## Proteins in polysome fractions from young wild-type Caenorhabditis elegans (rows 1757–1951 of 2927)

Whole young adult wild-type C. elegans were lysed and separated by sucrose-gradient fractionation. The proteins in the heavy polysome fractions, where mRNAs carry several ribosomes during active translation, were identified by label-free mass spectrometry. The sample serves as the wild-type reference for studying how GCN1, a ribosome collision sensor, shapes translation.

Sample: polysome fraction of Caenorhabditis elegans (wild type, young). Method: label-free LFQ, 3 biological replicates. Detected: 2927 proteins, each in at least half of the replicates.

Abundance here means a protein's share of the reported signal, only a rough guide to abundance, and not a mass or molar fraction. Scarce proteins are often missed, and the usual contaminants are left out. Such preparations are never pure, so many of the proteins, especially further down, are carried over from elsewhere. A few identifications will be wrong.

| Rank | Gene | Accession | Protein | Share (ppm) | Seen in |
| --- | --- | --- | --- | --- | --- |
| 1757 | sucl-2 | O02642 | Succinate--CoA ligase [ADP/GDP-forming] subunit alpha, mitochondrial | 25 | 3/3 |
| 1758 | C34C12.8 | Q18421 | GrpE protein homolog, mitochondrial | 25 | 3/3 |
| 1759 | C27D8.2 | Q93289 | BACK domain-containing protein | 25 | 3/3 |
| 1760 | ttr-8 | Q95Y93 | Transthyretin-like family protein | 25 | 3/3 |
| 1761 | C24A3.2 | Q18124 | Neuropeptide-like peptide 36 | 25 | 2/3 |
| 1762 | mrps-7 | Q95Q11 | Small ribosomal subunit protein uS7m | 25 | 3/3 |
| 1763 | cra-1 | Q21986 | N-terminal acetyltransferase B complex subunit NAA25 homolog | 25 | 3/3 |
| 1764 | unc-45 | G5EG62 | UNC-45 | 25 | 3/3 |
| 1765 | ntl-9 | Q18224 | CCR4-NOT transcription complex subunit 9 | 25 | 3/3 |
| 1766 | mma-1 | Q17974 | Leucine-rich PPR motif-containing protein, mitochondrial | 25 | 3/3 |
| 1767 | tag-267 | Q23205 | Major sperm protein | 25 | 3/3 |
| 1768 | scc-3 | Q19555 | Cohesin subunit scc-3 | 25 | 3/3 |
| 1769 | hda-1 | O17695 | Histone deacetylase 1 | 25 | 3/3 |
| 1770 | set-18 | Q8I4F7 | Histone-lysine N-methyltransferase set-18 | 25 | 3/3 |
| 1771 | CELE_T28C6.7 | C6KRI9 | Kinesin motor domain-containing protein | 25 | 3/3 |
| 1772 | prps-1 | Q9BI73 | ribose-phosphate diphosphokinase | 25 | 3/3 |
| 1773 | CELE_F38B6.4 | Q20143 | Trifunctional purine biosynthetic protein adenosine-3 | 25 | 3/3 |
| 1774 | clec-1 | Q22966 | C-type lectin domain-containing protein | 25 | 3/3 |
| 1775 | snx-1 | Q9GYJ9 | PX domain-containing protein | 25 | 3/3 |
| 1776 | dut-1 | G5EET2 | dUTP diphosphatase | 25 | 3/3 |
| 1777 | C24D10.6 | O44133 | CHCH domain-containing protein | 25 | 3/3 |
| 1778 | pgp-8 | G5EG03 | p-GlycoProtein related | 25 | 3/3 |
| 1779 | cht-3 | Q18143 | Chitinase-like protein C25A8.4 | 25 | 3/3 |
| 1780 | hint-1 | P53795 | Histidine triad nucleotide-binding protein 1 | 25 | 3/3 |
| 1781 | K02D10.1 | P34492 | Putative NipSnap protein K02D10.1 | 25 | 3/3 |
| 1782 | pat-12 | Q95QA6 | Protein pat-12 | 25 | 3/3 |
| 1783 | istr-1 | G5EDV6 | IST1 homolog | 25 | 3/3 |
| 1784 | cpna-1 | H2KYS8 | Copine family protein 1 | 25 | 3/3 |
| 1785 | rsks-1 | Q9NAH6 | Ribosomal protein S6 kinase beta | 25 | 3/3 |
| 1786 | rsp-2 | Q23120 | Probable splicing factor, arginine/serine-rich 2 | 25 | 3/3 |
| 1787 | CELE_M57.2 | Q9TYY0 | Geranylgeranyl transferase type-2 subunit alpha | 24 | 3/3 |
| 1788 | sqv-6 | Q965Q8 | Xylosyltransferase sqv-6 | 24 | 3/3 |
| 1789 | cysl-3 | O01592 | Cysteine synthase 3 | 24 | 3/3 |
| 1790 | nubp-1 | Q93459 | Cytosolic Fe-S cluster assembly factor NUBP1 homolog | 24 | 3/3 |
| 1791 | mspn-1 | P54815 | Mitochondrial sorting homolog | 24 | 3/3 |
| 1792 | clik-2 | Q09936 | Calponin-like protein clik-2 | 24 | 3/3 |
| 1793 | egc-2 | Q18244 | CCHC-type domain-containing protein | 24 | 3/3 |
| 1794 | txl-1 | G5EES9 | Thioredoxin-like protein | 24 | 3/3 |
| 1795 | itr-1 | Q9Y0A1 | Inositol 1,4,5-trisphosphate receptor itr-1 | 24 | 3/3 |
| 1796 | rpb-10 | Q9GR61 | DNA-directed RNA polymerases I, II, and III subunit RPABC5 | 24 | 3/3 |
| 1797 | gly-10 | O45947 | Putative polypeptide N-acetylgalactosaminyltransferase 10 | 24 | 3/3 |
| 1798 | edc-3 | Q21740 | DFDF domain-containing protein | 24 | 3/3 |
| 1799 | coq-3 | O18235 | Ubiquinone biosynthesis O-methyltransferase, mitochondrial | 24 | 3/3 |
| 1800 | xpo-7 | Q18476 | Exportin-7 | 24 | 3/3 |
| 1801 | cpd-1 | P91359 | Peptidase M14 carboxypeptidase A domain-containing protein | 24 | 3/3 |
| 1802 | ncbp-1 | O01763 | Nuclear cap-binding protein subunit 1 | 24 | 3/3 |
| 1803 | mpk-1 | P39745 | Mitogen-activated protein kinase mpk-1 | 24 | 3/3 |
| 1804 | mrpl-48 | O44159 | Small ribosomal subunit protein uS10 domain-containing protein | 24 | 3/3 |
| 1805 | CELE_Y53G8AR.8 | A0A7R9XN32 | ATP synthase subunit s-like protein | 24 | 3/3 |
| 1806 | ddx-46 | U4PEV8 | RNA helicase | 24 | 3/3 |
| 1807 | F54F2.9 | P34454 | Uncharacterized protein F54F2.9 | 24 | 3/3 |
| 1808 | ntl-3 | G5EFX8 | Not3 domain-containing protein | 24 | 3/3 |
| 1809 | far-3 | Q19478 | Fatty-acid and retinol-binding protein 1 | 24 | 3/3 |
| 1810 | mel-46 | H2KAQ0 | Helicase C-terminal domain-containing protein | 24 | 3/3 |
| 1811 | CELE_Y32F6A.5 | G5EDP0 | Retinoid-inducible serine carboxypeptidase | 24 | 3/3 |
| 1812 | ral-1 | Q9N3F8 | small monomeric GTPase | 24 | 3/3 |
| 1813 | grwd-1 | Q9N393 | Glutamate-rich WD repeat-containing protein 1 | 24 | 3/3 |
| 1814 | dcaf-13 | Q23494 | DDB1- and CUL4-associated factor 13 | 24 | 3/3 |
| 1815 | gck-1 | H2L099 | Germinal center kinase 1 | 24 | 3/3 |
| 1816 | ebp-2 | Q9XXA2 | Calponin homology domain-containing protein | 24 | 3/3 |
| 1817 | prx-19 | P34453 | Putative peroxisomal biogenesis factor 19 | 24 | 3/3 |
| 1818 | pbs-7 | P90868 | Proteasome subunit beta | 24 | 3/3 |
| 1819 | CELE_Y87G2A.13 | Q9U1P9 | Lysosomal cobalamin transporter | 24 | 3/3 |
| 1820 | CELE_T10B11.6 | Q9TZH8 | Transmembrane protein 53 | 24 | 3/3 |
| 1821 | acs-22 | A0A131MBB2 | Very long-chain fatty acid transport protein | 24 | 3/3 |
| 1822 | dnj-16 | Q22028 | J domain-containing protein | 24 | 3/3 |
| 1823 | fat-6 | G5EGN2 | Delta(9)-fatty-acid desaturase fat-6 | 23 | 3/3 |
| 1824 | CELE_W03F8.4 | O44566 | EKC/KEOPS complex subunit TPRKB | 23 | 3/3 |
| 1825 | CELE_Y82E9BR.16 | Q9BKR9 | Major facilitator superfamily (MFS) profile domain-containing protein | 23 | 3/3 |
| 1826 | argn-1 | A0A1X7RC97 | Arginase | 23 | 3/3 |
| 1827 | asp-2 | Q86NE0 | Peptidase A1 domain-containing protein | 23 | 3/3 |
| 1828 | sin-3 | A5JYW9 | Paired amphipathic helix protein sin-3 | 23 | 3/3 |
| 1829 | CELE_Y54E10A.6 | Q9N3F2 | B3/B4 tRNA-binding domain-containing protein | 23 | 3/3 |
| 1830 | ugt-29 | H2L0C9 | glucuronosyltransferase | 23 | 3/3 |
| 1831 | CELE_T06D8.9 | Q22254 | Store-operated calcium entry-associated regulatory factor | 23 | 3/3 |
| 1832 | suox-1 | Q9XTQ8 | sulfite oxidase | 23 | 3/3 |
| 1833 | CELE_Y105E8A.2 | Q9NF22 | Endoplasmic reticulum lectin 1 | 23 | 3/3 |
| 1834 | C30F12.5 | H2KZ48 | AbLIM_anchor domain-containing protein | 23 | 3/3 |
| 1835 | elc-1 | Q9BKS1 | Elongin-C | 23 | 3/3 |
| 1836 | CELE_F45E12.5 | Q20430 | Large ribosomal subunit protein uL14m | 23 | 3/3 |
| 1837 | mrps-34 | Q21601 | Mitochondrial Ribosomal Protein, Small | 23 | 3/3 |
| 1838 | haf-6 | V6CKC7 | Mitochondrial potassium channel ATP-binding subunit | 23 | 3/3 |
| 1839 | T05G5.5 | P34558 | Uncharacterized protein T05G5.5 | 23 | 3/3 |
| 1840 | pamn-1 | P83388 | Probable peptidyl-glycine alpha-amidating monooxygenase pamn-1 | 23 | 3/3 |
| 1841 | C50D2.7 | Q86S40 | Probable ADP-dependent glucokinase | 23 | 3/3 |
| 1842 | C48E7.1 | O02082 | Uncharacterized protein | 23 | 3/3 |
| 1843 | cyn-13 | Q9U2S6 | Peptidyl-prolyl cis-trans isomerase E | 23 | 3/3 |
| 1844 | C46C2.2 | Q18655 | Major facilitator superfamily (MFS) profile domain-containing protein | 23 | 3/3 |
| 1845 | cec-7 | Q9XWW0 | Chromo domain-containing protein | 23 | 3/3 |
| 1846 | eif-2bepsilon | Q18994 | Translation initiation factor eIF2B subunit epsilon | 23 | 3/3 |
| 1847 | gbf-1 | G5EGS5 | Golgi-specific brefeldin A-resistance guanine nucleotide exchange factor 1 homolog | 23 | 3/3 |
| 1848 | swsn-6 | Q9N4N4 | Actin-related protein 4 | 23 | 3/3 |
| 1849 | nstp-5 | E5QCI0 | UDP-galactose transporter | 23 | 3/3 |
| 1850 | hmg-12 | G5EDQ2 | High mobility group protein hmg-12 | 23 | 3/3 |
| 1851 | mec-12 | P91910 | Tubulin alpha-3 chain | 23 | 3/3 |
| 1852 | rfp-1 | P34537 | E3 ubiquitin-protein ligase bre-1 | 23 | 3/3 |
| 1853 | uso-1 | Q2EEM5 | Uso1_p115_head domain-containing protein | 23 | 3/3 |
| 1854 | nuaf-3 | Q93931 | NADH dehydrogenase [ubiquinone] 1 alpha subcomplex assembly factor 3 | 22 | 3/3 |
| 1855 | pqn-52 | G4SL51 | DUF1080 domain-containing protein | 22 | 3/3 |
| 1856 | coa-5 | Q9XW18 | Cytochrome c oxidase assembly factor 5 | 22 | 3/3 |
| 1857 | H1UBJ9 | H1UBJ9 | DNA topoisomerase | 22 | 3/3 |
| 1858 | cysl-1 | Q93244 | Cysteine synthase 1 | 22 | 3/3 |
| 1859 | F40A3.3 | O16264 | Phosphatidylethanolamine-binding protein homolog F40A3.3 | 22 | 3/3 |
| 1860 | C16A3.6 | Q18035 | Protein MAK16 homolog | 22 | 3/3 |
| 1861 | gspd-1 | Q27464 | Glucose-6-phosphate 1-dehydrogenase | 22 | 3/3 |
| 1862 | rpb-11 | Q9XVH6 | Probable DNA-directed RNA polymerase II subunit RPB11 | 22 | 3/3 |
| 1863 | dnj-14 | Q21162 | J domain-containing protein | 22 | 3/3 |
| 1864 | mrps-17 | Q11189 | Small ribosomal subunit protein uS17m | 22 | 3/3 |
| 1865 | rad-50 | O44199 | DNA repair protein rad-50 | 22 | 3/3 |
| 1866 | tyms-1 | Q9N588 | Thymidylate synthase | 22 | 3/3 |
| 1867 | rab-14 | Q93874 | Ras-related protein Rab-14 | 22 | 3/3 |
| 1868 | mics-1 | Q22638 | Mitochondrial scaffolding protein 1 | 22 | 3/3 |
| 1869 | F54D5.7 | Q20772 | Probable glutaryl-CoA dehydrogenase, mitochondrial | 22 | 3/3 |
| 1870 | CELE_K11H12.8 | P91373 | Growth hormone-inducible transmembrane protein | 22 | 3/3 |
| 1871 | ncam-1 | Q19128 | Immunoglobulin domain-containing protein F02G3.1 | 22 | 3/3 |
| 1872 | mrpl-19 | Q95Y83 | Large ribosomal subunit protein bL19m | 22 | 3/3 |
| 1873 | rpoa-2 | Q27493 | DNA-directed RNA polymerase I subunit RPA2 homolog | 22 | 3/3 |
| 1874 | tgn-38 | G5EFW0 | Trans-Golgi network integral membrane protein 2 | 22 | 3/3 |
| 1875 | mans-3 | Q22120 | alpha-1,2-Mannosidase | 22 | 3/3 |
| 1876 | npp-5 | Q19131 | Nuclear pore complex protein 5 | 22 | 3/3 |
| 1877 | mvk-1 | Q9N4Z7 | GHMP kinase C-terminal domain-containing protein | 22 | 3/3 |
| 1878 | CELE_F32D8.12 | Q7JLJ0 | D-lactate dehydrogenase (cytochrome) | 22 | 3/3 |
| 1879 | spt-5 | Q21338 | Transcription elongation factor SPT5 | 22 | 3/3 |
| 1880 | erfa-3 | O45622 | Tr-type G domain-containing protein | 22 | 3/3 |
| 1881 | CELE_H29C22.1 | A2V8C8 | NTF2-like domain-containing protein | 22 | 3/3 |
| 1882 | ufbp-1 | P34623 | DDRGK domain-containing protein 1 | 22 | 2/3 |
| 1883 | pmr-1 | G5EC26 | Calcium-transporting ATPase | 22 | 3/3 |
| 1884 | CELE_Y94H6A.10 | Q75MI6 | Ulp1 protease family, C-terminal catalytic domain containing protein | 22 | 3/3 |
| 1885 | gldi-1 | Q9TYV3 | NLE domain-containing protein | 22 | 3/3 |
| 1886 | osm-11 | O45346 | Notch ligand osm-11 | 22 | 3/3 |
| 1887 | gly-4 | Q8I136 | Polypeptide N-acetylgalactosaminyltransferase 4 | 21 | 3/3 |
| 1888 | let-630 | Q9N584 | Small ribosomal subunit protein mS39 | 21 | 3/3 |
| 1889 | ccf-1 | Q17345 | CCR4-NOT transcription complex subunit 7 | 21 | 3/3 |
| 1890 | trip-4 | G5EDK1 | ASC-1 | 21 | 3/3 |
| 1891 | asp-3 | P55956 | Aspartic protease 3 | 21 | 3/3 |
| 1892 | ubc-7 | P34477 | Probable ubiquitin-conjugating enzyme E2 7 | 21 | 3/3 |
| 1893 | zipt-9 | Q9XVJ5 | Zinc transporter ZIP9 | 21 | 2/3 |
| 1894 | grd-10 | O44471 | Ground-like domain-containing protein | 21 | 3/3 |
| 1895 | arx-4 | Q8WTM6 | Probable actin-related protein 2/3 complex subunit 2 | 21 | 3/3 |
| 1896 | dnj-1 | Q17438 | DnaJ homolog subfamily B member 1 | 21 | 3/3 |
| 1897 | cdc-48.3 | Q21222 | ATPase family protein 2 homolog | 21 | 3/3 |
| 1898 | CELE_Y53C12B.1 | O18215 | U3 small nucleolar RNA-associated protein 13 C-terminal domain-containing protein | 21 | 3/3 |
| 1899 | golg-5 | P90970 | Golgin-84 | 21 | 3/3 |
| 1900 | CELE_ZK1010.2 | G5EEZ0 | DUF155 domain-containing protein | 21 | 3/3 |
| 1901 | CELE_ZK813.3 | Q23604 | FIP (Fungus-Induced Protein) Related | 21 | 3/3 |
| 1902 | CELE_F47B3.5 | O01554 | Uncharacterized protein | 21 | 3/3 |
| 1903 | CELE_Y38E10A.22 | H2KMK6 | Armadillo-type protein | 21 | 3/3 |
| 1904 | puf-5 | Q20757 | Pumilio domain-containing protein 5 | 21 | 3/3 |
| 1905 | mcu-1 | Q21121 | Calcium uniporter protein, mitochondrial | 21 | 3/3 |
| 1906 | nol-10 | Q19974 | NUC153 domain-containing protein | 21 | 3/3 |
| 1907 | CELE_F18C12.3 | G5EFM7 | Serum response factor-binding protein 1 | 21 | 3/3 |
| 1908 | ttr-32 | Q95Y92 | Transthyretin-like family protein | 21 | 3/3 |
| 1909 | C16C10.8 | Q09464 | Uncharacterized protein C16C10.8 | 21 | 3/3 |
| 1910 | egg-1 | Q09967 | LDL receptor repeat-containing protein egg-1 | 21 | 3/3 |
| 1911 | msh-6 | Q9N3T8 | DNA mismatch repair protein | 21 | 3/3 |
| 1912 | ctg-2 | B7WN92 | CRAL-TRIO domain-containing protein | 21 | 3/3 |
| 1913 | pbs-3 | Q23237 | Proteasome subunit beta type-3 | 21 | 3/3 |
| 1914 | CELE_Y53G8B.2 | Q9N4S3 | Acyltransferase | 21 | 3/3 |
| 1915 | ajm-1 | A0A1C3NSL9 | Apical junction molecule ajm-1 | 21 | 2/3 |
| 1916 | F54D1.6 | Q20762 | Uncharacterized protein F54D1.6 | 20 | 3/3 |
| 1917 | cth-1 | K8ESE2 | cystathionine gamma-lyase | 20 | 3/3 |
| 1918 | rfc-2 | O44175 | Replication factor C subunit 2 | 20 | 3/3 |
| 1919 | pnn-1 | Q95ZQ5 | Pinin/SDK/MemA protein domain-containing protein | 20 | 3/3 |
| 1920 | Y53F4B.39 | Q95Q18 | Beta-lactamase-like protein 2 homolog | 20 | 3/3 |
| 1921 | ttll-12 | Q09512 | Tubulin--tyrosine ligase-like protein 12 | 20 | 3/3 |
| 1922 | unc-43 | O62305 | Calcium/calmodulin-dependent protein kinase type II | 20 | 3/3 |
| 1923 | rfc-3 | Q18547 | Replication factor C subunit 3 | 20 | 3/3 |
| 1924 | F44B9.5 | P34426 | Lipid droplet-regulating VLDL assembly factor AUP1 homolog | 20 | 3/3 |
| 1925 | clec-79 | Q20528 | C-type lectin domain-containing protein | 20 | 3/3 |
| 1926 | npp-3 | Q21436 | Nuclear Pore complex Protein | 20 | 3/3 |
| 1927 | inx-13 | O44887 | Innexin | 20 | 3/3 |
| 1928 | elpc-1 | Q9N595 | Elongator complex protein 1 | 20 | 3/3 |
| 1929 | CELE_F13D12.5 | Q19393 | Transmembrane protein | 20 | 3/3 |
| 1930 | fut-3 | G5EFP5 | Alpha-(1,3)-fucosyltransferase fut-3 | 20 | 3/3 |
| 1931 | coq-5 | P34666 | 2-methoxy-6-polyprenyl-1,4-benzoquinol methylase, mitochondrial | 20 | 3/3 |
| 1932 | C13B4.1 | O45247 | DOMON domain-containing protein | 20 | 3/3 |
| 1933 | CELE_D2030.3 | P90790 | Fanconi anemia group I protein | 20 | 3/3 |
| 1934 | y62h9a.4 | Q9XWT4 | DUF4362 domain-containing protein | 20 | 3/3 |
| 1935 | mrpl-20 | Q9NAG2 | Mitochondrial Ribosomal Protein, Large | 20 | 3/3 |
| 1936 | famk-1 | Q9XTW2 | Extracellular serine/threonine protein kinase CeFam20 | 20 | 3/3 |
| 1937 | CELE_T23G11.7 | O45812 | Vacuolar protein sorting-associated protein VTA1 homolog | 20 | 3/3 |
| 1938 | C25A8.2 | Q18144 | Uncharacterized protein | 20 | 3/3 |
| 1939 | ergi-3 | Q93878 | Endoplasmic reticulum-Golgi intermediate compartment protein 3 | 20 | 3/3 |
| 1940 | CELE_Y43F8C.5 | Q9XWP2 | SCP domain-containing protein | 20 | 3/3 |
| 1941 | unc-78 | Q11176 | Actin-interacting protein 1 | 20 | 3/3 |
| 1942 | metl-13 | Q17539 | Methyltransferase domain-containing protein | 20 | 3/3 |
| 1943 | F49C12.11 | Q20588 | Translation machinery-associated protein 7 homolog | 20 | 3/3 |
| 1944 | gst-27 | Q9NAB3 | glutathione transferase | 20 | 3/3 |
| 1945 | acs-1 | Q9UAV8 | Medium-chain acyl-CoA ligase ACSF2, mitochondrial | 20 | 3/3 |
| 1946 | dao-3 | Q21285 | C-1-tetrahydrofolate synthase, cytoplasmic | 20 | 3/3 |
| 1947 | CELE_ZK792.5 | Q23591 | Nucleolar protein 9 | 20 | 3/3 |
| 1948 | aat-9 | Q9NA91 | Amino acid transporter | 20 | 3/3 |
| 1949 | CELE_R06C1.4 | O62337 | RRM domain-containing protein | 20 | 3/3 |
| 1950 | krr-1 | O16311 | KRR1 small subunit processome component | 20 | 3/3 |
| 1951 | ost-1 | P34714 | SPARC | 20 | 3/3 |